**Arabidopsis thaliana Prohibitin-3, mitochondrial (PHB3)**

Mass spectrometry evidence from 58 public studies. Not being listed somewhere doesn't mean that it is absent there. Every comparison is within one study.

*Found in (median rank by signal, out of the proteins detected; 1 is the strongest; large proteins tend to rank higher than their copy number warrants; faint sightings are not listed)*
  cell suspension culture — no. 160 of 4800 (1 study)
  embryo — no. 220 of 1900 (1 study)
  root — no. 370 of 4800 (7 studies, 230 to 1000)
  cultured cells — no. 370 of 3500 (3 studies, 220 to 540)
  rosette — no. 460 of 4600 (2 studies, 320 to 610)
  whole plant — no. 600 of 4600 (5 studies, 440 to 980)
  dry seed — no. 490 of 2800 (1 study)
  seed — no. 720 of 4600 (2 studies, 440 to 1000)
  shoot — no. 760 of 4400 (5 studies, 480 to 2100)
  seedling — no. 760 of 3800 (17 studies, middle half 390 to 1100)
  leaf — no. 730 of 2900 (10 studies, middle half 630 to 990)
  seedling (Arabidopsis thaliana with Actinacidiphila bryophytorum) — no. 690 of 2400 (1 study)
  seedling (Arabidopsis thaliana with Actinacidiphila cocklensis) — no. 710 of 2400 (1 study)

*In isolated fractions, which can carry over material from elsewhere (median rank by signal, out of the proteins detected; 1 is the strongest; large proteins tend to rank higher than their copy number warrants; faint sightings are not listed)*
  root, plasma membrane — no. 44 of 4800 (1 study)
  pollen, mitochondria — no. 51 of 880 (1 study)
  chloroplasts — no. 280 of 3700 (1 study)
  inflorescence, nuclei-enriched extract — no. 260 of 3200 (1 study)
  leaf, thylakoid membranes — no. 250 of 2000 (1 study)
  leaf, membranes — no. 290 of 2600 (1 study)
  seed, polysomes — no. 750 of 5300 (1 study)
  shoot, thylakoids — no. 570 of 2600 (1 study)
  cell suspension culture, soluble fraction — no. 1100 of 6000 (1 study)

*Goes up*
  simultaneous copper and iron deficiency vs control — rosette leaves of hydroponically grown Arabidopsis thaliana Col-0 plants — 1.8-fold (n=4)

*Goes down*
  Cvi-0 vs Col-0, imbibed seeds, monosomal fraction — seeds of Arabidopsis thaliana accession Cvi-0 vs seeds of Arabidopsis thaliana accession Col-0 — 3.3-fold (n=3)

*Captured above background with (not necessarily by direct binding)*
  MTF BirA mitochondrial pull-down vs wild-type control pull-down — streptavidin pull-downs of mitochondria from Arabidopsis thaliana root cell cultures — 2.1-fold (n=3)
  mRACE pull-down of MTF-labelled mitochondria vs wild-type negative control, root cultures — mRACE affinity purifications from Arabidopsis thaliana root cultures — 2.1-fold (n=3)